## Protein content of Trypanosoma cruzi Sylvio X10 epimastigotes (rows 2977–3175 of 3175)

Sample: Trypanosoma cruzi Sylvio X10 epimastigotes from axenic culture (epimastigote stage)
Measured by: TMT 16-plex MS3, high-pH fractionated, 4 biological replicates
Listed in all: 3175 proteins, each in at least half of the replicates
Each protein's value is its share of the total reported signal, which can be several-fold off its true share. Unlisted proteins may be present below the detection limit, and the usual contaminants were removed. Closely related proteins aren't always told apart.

Kinesin (TCDM_05124): 22 ppm; Uncharacterized protein (TCDM_05011): 22 ppm; Uncharacterized protein (MOQ_003467): 21 ppm; Putative inositol/phosphatidylinositol phosphatase (C3747_112g80): 21 ppm; Peptidase M20 dimerisation domain-containing protein (ECC02_013812): 21 ppm; Uncharacterized protein (TCDM_04753): 21 ppm; RRM domain-containing protein (TCDM_01744): 21 ppm; Uncharacterized protein (C3747_43g150): 21 ppm; Zinc finger LSD1-type domain-containing protein (C4B63_242g1): 21 ppm; Dpy-30 motif containing protein (TCDM_14213): 21 ppm; Zinc finger protein 2 (Tc00.1047053509231.39): 21 ppm; Suppressor of forked domain-containing protein (C3747_74g56): 21 ppm; Uncharacterized protein (C4B63_314g11): 21 ppm; B30.2/SPRY domain-containing protein (C3747_322g12): 21 ppm; Trichohyalin-plectin-homology domain-containing protein (Tc00.1047053509683.20): 21 ppm.
Vesicular transport-associated repeat protein (TCDM_01789): 21 ppm; Protein kinase, putative,serine/threonine protein kinase, putative (MOQ_004828): 21 ppm; Abnormal spindle-like microcephaly-associated protein ASH domain-containing protein (C4B63_4g170): 21 ppm; tRNA ligase phosphodiesterase domain-containing protein (C4B63_178g43): 21 ppm; Microtubule-binding protein MIP-T3 (Tc00.1047053511143.12): 21 ppm; Carbohydrate-binding/sugar hydrolysis domain-containing protein (TCDM_07637): 21 ppm; Uncharacterized protein (C4B63_42g225): 21 ppm; Mitochondrial RNA-binding protein 2 (TCDM_14392): 21 ppm; Uncharacterized protein (C4B63_11g78): 21 ppm; SAC3/GANP/THP3 conserved domain-containing protein (C4B63_41g136): 21 ppm; Repressor activator protein 1 (TCDM_02029): 21 ppm; Mitochondrial import inner membrane translocase subunit TIM22 (Tc00.1047053510359.260): 21 ppm; FYVE-type domain-containing protein (MOQ_000964): 20 ppm; D-aminoacyl-tRNA deacylase (C3747_110g88): 20 ppm; NTF2 domain-containing protein (ECC02_009495): 20 ppm.
Uncharacterized protein (TCDM_14168): 20 ppm; Golgi reassembly stacking protein (TCDM_01573): 20 ppm; HMG box domain-containing protein (TCDM_08994): 20 ppm; Uncharacterized protein (C4B63_16g9): 20 ppm; Uncharacterized protein (C4B63_188g41): 20 ppm; Putative cation transporter (C4B63_26g230): 20 ppm; Leucine-rich repeat-containing protein (C4B63_23g85): 20 ppm; DNA-(apurinic or apyrimidinic site) endonuclease (C3747_6g520): 20 ppm; MORN repeat-containing protein (Tc00.1047053506475.40): 20 ppm; C3H1-type domain-containing protein (Tc00.1047053508879.10): 20 ppm; U3 small nucleolar RNA-associated protein 13 C-terminal domain-containing protein (TCDM_02021): 20 ppm; Uncharacterized protein (TCDM_08037): 20 ppm; Paraflagellar rod component, putative (MOQ_005557): 20 ppm; CSD domain-containing protein (C4B63_41g237): 20 ppm; Uncharacterized protein (Tc00.1047053506789.340): 20 ppm.
RBR-type E3 ubiquitin transferase (C4B63_18g290): 20 ppm; Dynein light chain (Tc00.1047053510187.250): 20 ppm; Trichohyalin (MOQ_006436): 19 ppm; Uncharacterized protein (Tc00.1047053506925.20): 19 ppm; SBDS-like protein (C3747_25g173): 19 ppm; Uncharacterized protein (TCDM_05228): 19 ppm; Protein transport protein Sec13 (TCDM_00420): 19 ppm; Uncharacterized protein (Tc00.1047053508879.120): 19 ppm; Pre-mRNA-splicing factor 18 (C4B63_76g136): 19 ppm; Flagellar associated protein (C4B63_13g250): 19 ppm; EF-hand domain-containing protein (C4B63_52g162): 19 ppm; Trans-sialidase, putative (Tc00.1047053507213.40): 19 ppm; Unspecified product (TCDM_00709): 19 ppm; Phosphodiesterase (A0A6B7FQF0): 19 ppm; Putative choline/carnitine O-acyltransferase (C4B63_117g52): 19 ppm.
mRNA (guanine-N(7))-methyltransferase (TCDM_01234): 19 ppm; Uncharacterized protein (Tc00.1047053506797.110): 19 ppm; CCHC-type domain-containing protein (Tc00.1047053510743.90): 19 ppm; Uncharacterized protein (C3747_220g69): 19 ppm; Putative RNA-binding protein (C3747_58g59c): 19 ppm; Arginine N-methyltransferase, type I (Tc00.1047053507057.30): 19 ppm; Putative paraflagellar rod protein (C4B63_56g95): 19 ppm; 6-phosphofructo-2-kinase/fructose-2 (TCDM_01367): 19 ppm; Uncharacterized protein (TCDM_08114): 19 ppm; Large ribosomal subunit protein uL22c (Tc00.1047053510525.20): 19 ppm; Dynein light chain (TCDM_14454): 19 ppm; Phytanoyl-CoA dioxygenase (Tc00.1047053504557.60): 19 ppm; Uncharacterized protein (TCDM_03814): 18 ppm; Non-specific serine/threonine protein kinase (C4B63_122g17): 18 ppm; Putative serine/threonine protein phosphatase (C4B63_18g133): 18 ppm.
non-specific serine/threonine protein kinase (C4B63_7g98): 18 ppm; Putative trans-sialidase, Group V (C4B63_132g12): 18 ppm; Golgi/lysosome glycoprotein, putative (Tc00.1047053511391.180): 18 ppm; Peptidase, putative (Tc00.1047053509911.90): 18 ppm; Uncharacterized protein (C4B63_12g306): 18 ppm; Nuclear lim interactor-interacting factor (TCDM_03710): 18 ppm; Putative nonspecific lipid-transfer protein (C4B63_87g24): 18 ppm; Uncharacterized protein (TCDM_02478): 18 ppm; Putative bystin (C4B63_42g200): 17 ppm; Variant surface glycoprotein (C4B63_9g253): 17 ppm; Uncharacterized protein (TCDM_04673): 17 ppm; Dynamin N-terminal domain-containing protein (C3747_83g58): 17 ppm; Uncharacterized protein (C4B63_206g123c): 17 ppm; SET domain-containing protein (C4B63_28g67): 17 ppm; Calpain-like cysteine peptidase, putative (Tc00.1047053509003.40): 17 ppm.
5-oxoprolinase (TCDM_02419): 17 ppm; phosphopyruvate hydratase (C4B63_20g218): 17 ppm; CDC16 (C3747_33g237): 17 ppm; FYVE, RhoGEF and PH domain-containing protein 2 (TCDM_02356): 17 ppm; Uncharacterized protein (TCDM_06903): 17 ppm; Translation initiation factor beta propellor-like domain-containing protein (TCDM_06177): 17 ppm; SET domain-containing protein (ECC02_005910): 17 ppm; Nucleoporin (C3747_33g113): 17 ppm; Leucine-rich repeat protein (LRRP) (C4B63_56g59): 17 ppm; Uncharacterized protein (Tc00.1047053507089.240): 17 ppm; Uncharacterized protein (ECC02_008192): 17 ppm; Cytochrome c oxidase assembly factor, putative (Tc00.1047053506649.50): 16 ppm; Trans-sialidase, putative (Tc00.1047053509685.40): 16 ppm; Uncharacterized protein (C4B63_23g82): 16 ppm; Putative phospholipid-transporting ATPase 1-like protein (C4B63_46g25): 16 ppm.
NUC153 domain-containing protein (C4B63_63g58): 16 ppm; Dynein intermediate chain, putative (MOQ_000389): 16 ppm; Cyclic nucleotide-binding domain-containing protein (ECC02_004732): 16 ppm; Uncharacterized protein (C3747_14g97): 16 ppm; Putative actin interacting protein-like protein (C4B63_221g25): 16 ppm; Uncharacterized protein (TCDM_06711): 16 ppm, found in 3 of 4; Putative trans-sialidase, Group V (C4B63_64g186): 16 ppm; Glucose-6-phosphate isomerase (Gpi): 16 ppm; Splicing factor PTSR1 interacting protein (C3747_282g12): 16 ppm; Double-strand-break repair protein rad21 (TCDM_08781): 16 ppm; Uncharacterized protein (C4B63_54g50): 15 ppm; Uncharacterized protein (TCDM_04890): 15 ppm; Uncharacterized protein (C4B63_7g172): 15 ppm; Coiled-coil flagellar protein, move backward only 2 (TCDM_04691): 15 ppm, found in 3 of 4; Uncharacterized protein (TCDM_06910): 15 ppm.
Uracil phosphoribosyltransferase, putative (MOQ_002648): 15 ppm; Putative calmodulin (C4B63_170g30): 15 ppm; BolA-like protein (C4B63_43g863c): 15 ppm; Uncharacterized protein (C3747_66g82): 15 ppm; Adenylyl cyclase (TCDM_03556): 15 ppm; Putative fucose kinase (C3747_145g118): 15 ppm; CCHC-type domain-containing protein (TCDM_06518): 15 ppm; Serine/threonine-protein kinase TOR (C4B63_7g424): 15 ppm; Cytoskeleton associated protein (TCDM_07220): 15 ppm; Uncharacterized protein (C4B63_13g120): 15 ppm; Uncharacterized protein (ECC02_003199): 14 ppm; Retrotransposon hot spot (RHS) protein (TCDM_12384): 14 ppm; Uncharacterized protein (Tc00.1047053509683.10): 14 ppm; Uncharacterized protein (C3747_130g27): 14 ppm; Cytidyltransferase-like domain-containing protein (C4B63_22g51): 14 ppm.
Putative Unc104-like kinesin (C4B63_2g448): 14 ppm; Uncharacterized protein (Tc00.1047053507023.80): 14 ppm; Putative kinesin (C4B63_23g188): 14 ppm; Uncharacterized protein (TCDM_03716): 13 ppm; Calpain-like cysteine peptidase (TCDM_01392): 13 ppm; Putative ubiquitin hydrolase (C3747_41g116): 13 ppm, found in 3 of 4; Uncharacterized protein (C3747_57g65): 13 ppm; 1-alkyl-2-acetylglycerophosphocholine esterase (TCDM_00198): 13 ppm, found in 3 of 4; Putative retrotransposon hot spot (RHS) protein (C4B63_42g270): 13 ppm; Tim10-like domain-containing protein (C3747_40g300c): 13 ppm; Uncharacterized protein (C3747_2g282): 13 ppm; U6 snRNA-associated Sm-like protein LSm5p (TCDM_14199): 13 ppm; Rho termination factor N-terminal domain-containing protein (Tc00.1047053505163.60): 13 ppm; Calmodulin, putative (Tc00.1047053506963.90): 13 ppm; Uncharacterized protein (C4B63_98g2): 13 ppm.
Protein kinase (TCDM_06936): 13 ppm; CRAL-TRIO domain-containing protein (C4B63_17g118): 13 ppm; Putative endoplasmic reticulum oxidoreductin (C4B63_55g166): 13 ppm; Uncharacterized protein (Tc00.1047053510301.30): 12 ppm; Hemagluttinin family protein (ECC02_003022): 12 ppm; Uncharacterized protein (TCDM_01263): 12 ppm; 50S ribosomal protein L7Ae, putative (Tc00.1047053507053.10): 12 ppm; Phosphatidylinositol-4-phosphate 5-kinase (TCDM_00584): 12 ppm; PPM-type phosphatase domain-containing protein (C4B63_17g249): 12 ppm; Putative mitochondrial RNA binding protein (C4B63_44g192): 12 ppm; Mitochondrial RNA binding complex 1 subunit (Tc00.1047053504045.120): 11 ppm, found in 3 of 4; Succinate dehydrogenase subunit (C3747_36g722c): 11 ppm; Dipeptidyl-peptidase 8-like serine peptidase (TCDM_08288): 11 ppm; Uncharacterized protein (C4B63_102g56): 11 ppm; Uncharacterized protein (TCDM_10376): 11 ppm.
Surface membrane protein (C4B63_84g56): 11 ppm; Cytochrome b5 domain-containing protein 1 (C3747_117g84): 11 ppm; Retrotransposon hot spot (RHS) protein (TCDM_13461): 11 ppm; RanBP2-type domain-containing protein (ECC02_007114): 11 ppm, found in 3 of 4; Putative synaptotagmin (C4B63_4g354): 10 ppm; MSP domain-containing protein (TCDM_07033): 10 ppm; Cleavage and polyadenylation specificity factor subunit 5 (ECC02_004614): 10 ppm; mitogen-activated protein kinase kinase (TCDM_00262): 10 ppm; Nicastrin (TCDM_07300): 10 ppm; Uncharacterized protein (TCDM_01262): 9.9 ppm; Trans-sialidase, putative (MOQ_002422): 9.6 ppm, found in 3 of 4; Uncharacterized protein (C3747_10g482): 9.6 ppm, found in 3 of 4; Serine/threonine-protein phosphatase PGAM5, mitochondrial (Tc00.1047053503823.10): 9.4 ppm; U2A'/phosphoprotein 32 family A C-terminal domain-containing protein (C3747_21g202): 9.2 ppm; Cilia- and flagella-associated protein 263 (C4B63_52g53): 9.1 ppm.
Uncharacterized protein (C4B63_48g166): 9 ppm, found in 3 of 4; EF-hand domain-containing protein (C4B63_2g767): 8.9 ppm, found in 3 of 4; DNA-directed RNA polymerase (C3747_212g40): 8.8 ppm; BAP29/BAP31 transmembrane domain-containing protein (Tc00.1047053508065.40): 8.8 ppm, found in 3 of 4; Putative copper-transporting ATPase-like protein (C4B63_19g254): 8.6 ppm; Zinc-finger of a C2HC-type (C3747_7g136): 8.5 ppm; Dynein light chain roadblock (C3747_1g174c): 8.4 ppm; Dynein regulatory complex protein 1/2 N-terminal domain-containing protein (TCDM_05949): 8.3 ppm; Uncharacterized protein (Tc00.1047053510431.20): 8.2 ppm, found in 3 of 4; Uncharacterized protein (Tc00.1047053506559.20): 8.2 ppm; Glycerol-3-phosphate dehydrogenase NAD-dependent N-terminal domain-containing protein (ECC02_001667): 8.1 ppm; Uncharacterized protein (C4B63_95g37): 7.9 ppm, found in 3 of 4; Electron transfer flavoprotein-ubiquinone oxidoreductase (TCDM_01708): 7.9 ppm, found in 3 of 4; Putative inosine-guanine nucleoside hydrolase (C3747_35g119): 7.5 ppm; Sperm-tail PG-rich repeat (C4B63_2g150): 7.4 ppm.
ISWI complex protein (Tc00.1047053507513.80): 6.8 ppm, found in 2 of 4; Mitogen-activated protein kinase (C4B63_21g282): 6.7 ppm, found in 3 of 4; Thioesterase domain-containing protein (Tc00.1047053511367.129): 5.3 ppm, found in 3 of 4; Cilia- and flagella-associated protein 58 central coiled coil domain-containing protein (TCDM_12448): 5.2 ppm, found in 3 of 4.